## Bacteroides thetaiotaomicron BT_4194 Putative integral membrane protein

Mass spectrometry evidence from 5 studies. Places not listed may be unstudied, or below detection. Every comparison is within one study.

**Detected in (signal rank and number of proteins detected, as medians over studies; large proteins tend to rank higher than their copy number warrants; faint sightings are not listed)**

  cultured cells	no. 1200 of 2000 (3 studies, 750 to 1300)

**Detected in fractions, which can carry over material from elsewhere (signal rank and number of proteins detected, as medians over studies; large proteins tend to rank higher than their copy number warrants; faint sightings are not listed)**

  cultured cells, membranes	no. 430 of 3200 (1 study)

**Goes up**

  egg-white protein vs glucose as sole carbon source, in Bacteroides thetaiotaomicron VPI-5482 cultures in minimal medium: 2.7-fold (n=3)
  mucin vs glucose as sole carbon source, in Bacteroides thetaiotaomicron VPI-5482 cultures in minimal medium: 3.5-fold (n=3)
  soy protein vs glucose as sole carbon source, in Bacteroides thetaiotaomicron VPI-5482 cultures in minimal medium: 3.6-fold (n=3)
  yeast protein vs glucose as sole carbon source, in Bacteroides thetaiotaomicron VPI-5482 cultures in minimal medium: 2.7-fold (n=3)

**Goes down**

  BT1221 (G6PDH) deletion vs wild type, in whole cells of Bacteroides thetaiotaomicron VPI-5482: 4.6-fold (n=6)